5572167, Calponin-homology (CH) domain-containing protein, Aedes aegypti

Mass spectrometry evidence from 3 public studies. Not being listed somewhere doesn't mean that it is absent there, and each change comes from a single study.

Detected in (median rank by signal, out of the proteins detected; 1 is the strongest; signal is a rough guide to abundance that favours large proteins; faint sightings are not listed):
  testis (Aedes aegypti with Wolbachia pipientis)  no. 110 of 2400 (1 study)
  larva  no. 290 of 860 (1 study)
  Aag-2 cells  no. 460 of 1400 (1 study)
  Aag-2 cells (Aedes aegypti with Chikungunya virus)  no. 470 of 1300 (1 study)

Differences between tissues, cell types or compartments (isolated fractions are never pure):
  early embryo vs testis — Aedes aegypti — 33-fold lower (n=3)